Coagulation factor IX (F9), Rattus norvegicus

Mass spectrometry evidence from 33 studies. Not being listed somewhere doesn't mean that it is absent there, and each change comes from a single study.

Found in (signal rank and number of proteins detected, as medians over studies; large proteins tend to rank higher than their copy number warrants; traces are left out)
  blood serum: no. 130 of 660 (2 studies, 74 to 200)
  blood plasma: no. 97 of 230 (3 studies, 84 to 110)
  right atrium: no. 1400 of 5700 (1 study)
  left atrium: no. 1500 of 5600 (1 study)
  heart left ventricle: no. 1500 of 3600 (2 studies, 1200 to 1800)
  left ventricle: no. 1800 of 5400 (1 study)
  lung: no. 1800 of 5100 (3 studies, 1300 to 2500)
  right ventricle: no. 2000 of 5300 (1 study)
  liver: no. 1900 of 3700 (7 studies, 720 to 2300)
  heart: no. 2100 of 4500 (6 studies, 810 to 3400)
  neurointermediate lobe of pituitary: no. 2900 of 7400 (2 studies, 2800 to 2900)
  kidney: no. 2700 of 6200 (4 studies, 1800 to 4600)
  trigeminal ganglion: no. 2900 of 4800 (1 study)
  submandibular gland: no. 2900 of 4700 (1 study)
  glomerulus: no. 3600 of 6200 (1 study)

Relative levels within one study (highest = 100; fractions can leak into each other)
  lung 100, kidney 32

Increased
  4 h after 13.5 min ischemia-reperfusion vs early time point, without preconditioning — left ventricular myocardium of adult male Sprague-Dawley rats — 2-fold (n=8)
  3 h after oleic acid vs before treatment — lung tissue of rats — 2.3-fold (n=3)
  cryoapplication spinal cord injury site vs intact (15 h) — spinal cord of adult Sprague-Dawley rats — 15-fold (n=2)

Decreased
  angiotumoroid (tumor cells plus microvascular fragments) vs microvascular fragment spheroid — angiotumoroids of primary rat breast tumor cells co-cultured with adipose-derived microvascular fragments in low-attachment culture vs spheroids of rat adipose-derived microvascular fragments grown in low-attachment culture — 1.6-fold (n=4)

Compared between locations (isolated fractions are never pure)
  defect callus with scaffold vs contralateral bone, non-diabetic rats, 21 days — femoral bone tissue of rats — 2.3-fold lower (n=4)
  defect callus with scaffold vs contralateral bone, diabetic rats, 21 days — femoral bone tissue of rats — 1.6-fold lower (n=4)
  lung vs kidney — Rattus norvegicus — 2.9-fold higher (n=4)
  right atrium vs right ventricle — heart tissue of rats — 1.8-fold higher (n=3)